# PRCP, Lysosomal Pro-X carboxypeptidase isoform 1 preproprotein(predicted), Macaca fascicularis

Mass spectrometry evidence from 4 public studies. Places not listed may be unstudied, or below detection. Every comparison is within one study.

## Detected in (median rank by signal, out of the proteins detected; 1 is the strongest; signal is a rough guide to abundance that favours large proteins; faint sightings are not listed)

• sperm — rank 460 of 1500 (1 study)
• liver — rank 2700 of 4300 (1 study)
• spinal cord — rank 3300 of 5200 (1 study)

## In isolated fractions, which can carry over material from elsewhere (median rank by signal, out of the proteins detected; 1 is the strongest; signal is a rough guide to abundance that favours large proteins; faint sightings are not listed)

• cerebral cortex, synaptosomes — rank 1400 of 7900 (1 study)

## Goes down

• sperm of adult cynomolgus macaques; cryopreservation without AFP III vs fresh: 2.3x (n=3)